Rattus norvegicus Mex-3 RNA binding family member A (Mex3a)

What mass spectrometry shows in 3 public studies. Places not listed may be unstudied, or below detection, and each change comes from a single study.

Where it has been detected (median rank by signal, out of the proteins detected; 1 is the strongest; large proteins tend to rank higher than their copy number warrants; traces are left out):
* heart primordium  #2700 of 7200 (1 study)
* primitive heart tube  #4000 of 7100 (1 study)
* INS-1E cells  #6900 of 10000 (1 study)

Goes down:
* thapsigargin 200 nM (16 h) vs untreated [rat INS-1E insulinoma cells]: 1.5× (n=2)
* thapsigargin 200 nM (24 h) vs untreated [rat INS-1E insulinoma cells]: 1.5× (n=2)